Fam83h (Family with sequence similarity 83, member H), Rattus norvegicus

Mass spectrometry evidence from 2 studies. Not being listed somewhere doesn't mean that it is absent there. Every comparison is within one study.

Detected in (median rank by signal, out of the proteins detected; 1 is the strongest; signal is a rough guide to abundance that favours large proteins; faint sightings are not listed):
* prostate: no. 1900 of 3900 (1 study)
* INS-1E cells: no. 4200 of 10000 (1 study)

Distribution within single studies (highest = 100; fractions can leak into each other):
* fractions of INS-1E cells: nucleus 100, cytoplasm 99, whole 54, membranes 25

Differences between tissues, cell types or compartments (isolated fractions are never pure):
* membrane fraction vs total lysate — Rattus norvegicus INS-1E cells — 2.5× lower (n=3)
* nucleus vs total lysate — Rattus norvegicus INS-1E cells — 1.7× higher (n=3)